**Cricetulus griseus I79_022682 (Annexin) [G3IG05]**

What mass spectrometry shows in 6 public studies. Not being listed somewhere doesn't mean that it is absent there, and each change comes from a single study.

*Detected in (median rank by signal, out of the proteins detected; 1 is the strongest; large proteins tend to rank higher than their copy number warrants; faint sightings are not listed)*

- CHO-K1GS cells [rank 17 of 4700 (1 study)]
- CHO-K1 cells [rank 33 of 4400 (3 studies, 2 to 150)]
- V79 cells [rank 61 of 2200 (1 study)]

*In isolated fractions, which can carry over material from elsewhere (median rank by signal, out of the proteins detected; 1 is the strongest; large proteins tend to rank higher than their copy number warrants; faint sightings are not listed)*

- CHO cells, subcellular fractions pooled [rank 6 of 4600 (1 study)]
- CHO cells, culture medium [rank 46 of 1400 (1 study)]

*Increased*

- non-antibody-producing CHO-K1GS cells grown in shake-flask culture | stationary phase (168 h) vs exponential growth phase (96 h) | 1.7-fold (n=4)